Mus musculus Il24 (Interleukin-24) [Q925S4]

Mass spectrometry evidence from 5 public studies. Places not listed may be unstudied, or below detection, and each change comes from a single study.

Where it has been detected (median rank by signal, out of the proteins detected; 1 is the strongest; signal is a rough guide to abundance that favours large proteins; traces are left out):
* Th2 cells; #3200 of 7200 (1 study)

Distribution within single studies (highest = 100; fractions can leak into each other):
* fractions of 4T1 cells: small extracellular vesicles 100, large extracellular vesicles 52, 2800 g pellet 28, motile vesicles 21, down to blebbisomes 14

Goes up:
* primary CD4+ T cells from mice transduced with an empty vector; CD3/CD28 activation for 24 h vs non-stimulated, empty vector: quantified only in Control 24 h (n=4)
* primary CD4+ T cells from mice transduced with an empty vector; CD3/CD28 activation for 48 h vs non-stimulated, empty vector: quantified only in Control 48 h (n=4)
* in vitro activated cytotoxic T lymphocytes from mouse, maintained in IL-2; 4.5 h anti-CD3 restimulation vs IL-2 only, wild type: 8.6× (n=4)
* cytotoxic CD8+ T cells (CTL) generated in culture from P14 TCR-transgenic mouse lymphocytes; TCR restimulation (4 h) vs unstimulated: quantified only in TCR 4 h (n=3)
* mouse cytotoxic T lymphocytes (CD8+ effector T cells) expanded in culture; anti-CD3 restimulation (4.5 h) vs IL-2 maintained unstimulated, both untreated: 11× (n=4)

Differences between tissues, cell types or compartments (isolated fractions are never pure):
* extracellular vesicles from mouse 4T1 breast cancer cells; MoVes vs small EVs: 4.3× lower (n=3)
* extracellular vesicles from mouse 4T1 breast cancer cells; MoVes vs large EVs: 2.9× lower (n=3)